YDR514C (Uncharacterized protein YDR514C), Saccharomyces cerevisiae

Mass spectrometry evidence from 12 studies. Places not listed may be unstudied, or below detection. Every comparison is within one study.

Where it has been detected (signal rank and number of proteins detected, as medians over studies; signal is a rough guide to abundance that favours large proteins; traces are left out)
cultured cells; no. 2500 of 3900 (6 studies, 1300 to 3300)

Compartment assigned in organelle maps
mitochondrion; yeast cells

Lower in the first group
tunicamycin (4 h) vs untreated, in wild-type Saccharomyces cerevisiae cells grown in SCD medium: 1.7x (n=4)
nitrogen limitation (C/N 50) vs carbon limitation, in Saccharomyces cerevisiae chemostat cultures at dilution rate 0.2 per hour: 1.3x (n=2)
2 h glycerol at 37°C vs glucose, wild type, in Saccharomyces cerevisiae BY4741 cells: 1.6x (n=4)
antimycin A vs no antimycin A, 20 h glucose starvation, in haploid Saccharomyces cerevisiae cells grown in SCD medium: 1.6x (n=4)
prior heat shock vs no heat shock, 1 h glucose starvation, in haploid Saccharomyces cerevisiae cells grown in SCD medium: 2x (n=4)
prior heat shock vs no heat shock, 20 h glucose starvation, in haploid Saccharomyces cerevisiae cells grown in SCD medium: 2.2x (n=4)
prior heat shock vs no heat shock, 1 h glucose starvation with antimycin A, in haploid Saccharomyces cerevisiae cells grown in SCD medium: 1.6x (n=4)
Sam37 S194E,S199E,T201E phosphomimetic mutant vs wild type, both at 37 °C, in mitochondria isolated from Saccharomyces cerevisiae YPH499 cells: 2.4x (n=4)

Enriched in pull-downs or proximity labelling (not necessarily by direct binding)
FLAG-tagged Jlp2 pull-down vs HA-tagged Jlp2 control, in anti-FLAG pull-downs from Saccharomyces cerevisiae cells: 13x (n=4)